**chbB (PTS system N,N'-diacetylchitobiose-specific EIIB component), Escherichia coli [P69795]**

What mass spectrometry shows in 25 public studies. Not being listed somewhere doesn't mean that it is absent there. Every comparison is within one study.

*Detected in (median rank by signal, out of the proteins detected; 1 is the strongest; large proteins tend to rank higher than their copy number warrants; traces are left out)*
  cultured cells	#1000 of 2000 (20 studies, middle half 940 to 1200)
  cultured cells (Escherichia coli with Escherichia virus T7)	#1400 of 2700 (1 study)
  cultured cells (Escherichia coli with Escherichia phage hildybeyeler)	#1500 of 2400 (1 study)

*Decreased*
  sdsR deletion vs wild type [Escherichia coli K-12 MG1655 cells grown in Gutnick minimal medium and nitrogen-starved for 24 h]: 2.3x (n=3)
  hfq deletion vs wild type [Escherichia coli K-12 MG1655 cells grown in Gutnick minimal medium and nitrogen-starved for 24 h]: 2.3x (n=3)
  5x rnpA49 amplification vs rnpA49 parent, both at 30 C [Escherichia coli K-12 MG1655 cultures]: 1.5x (n=2)
  5x rnpA49 amplification vs rnpA49 parent, both at 40 C [Escherichia coli K-12 MG1655 cultures]: 1.7x (n=2)
  evolved K4Me1 vs K4e parental strain, during mevalonate production [engineered formatotrophic Escherichia coli K4 strains carrying the mevalonate pathway plasmid]: 1.8x (n=4)
  evolved K4Me2 vs K4e parental strain, during mevalonate production [engineered formatotrophic Escherichia coli K4 strains carrying the mevalonate pathway plasmid]: quantified only in K4e parent (n=4)
  glucose plus casamino acids vs glucose only, strain LY177 [Escherichia coli cells grown in M9 minimal medium]: 1.5x (n=3)

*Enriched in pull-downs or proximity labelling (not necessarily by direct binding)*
  DXPS-ABP 1 adduct pull-down vs biotin control [pull-downs from Escherichia coli MG1655 lysate with immobilized DXPS-ABP 1 adducts]: 3x (n=3, technical repeats)